Title: DECR2 (Peroxisomal 2,4-dienoyl-CoA reductase [(3E)-enoyl-CoA-producing]) in Sus scrofa

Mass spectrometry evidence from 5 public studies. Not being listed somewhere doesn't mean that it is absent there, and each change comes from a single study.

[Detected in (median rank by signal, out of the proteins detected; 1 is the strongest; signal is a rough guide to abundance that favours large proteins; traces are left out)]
* kidney: no. 1300 of 3300 (1 study)
* liver: no. 1700 of 3700 (2 studies, 1300 to 2100)
* anterior pituitary cells: no. 3700 of 6400 (1 study)
* pancreas: no. 4100 of 6000 (1 study)